# Daphnia magna Ubiquitin carboxyl-terminal hydrolase (EOG090X0A33) [A0A4Y7MN93]

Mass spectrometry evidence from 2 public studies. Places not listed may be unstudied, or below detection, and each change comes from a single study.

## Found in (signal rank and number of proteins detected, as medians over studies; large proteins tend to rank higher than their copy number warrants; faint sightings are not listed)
  whole body — rank 970 of 4400 (1 study)
  gut — rank 1200 of 5000 (1 study)
  whole organism — rank 830 of 2300 (1 study)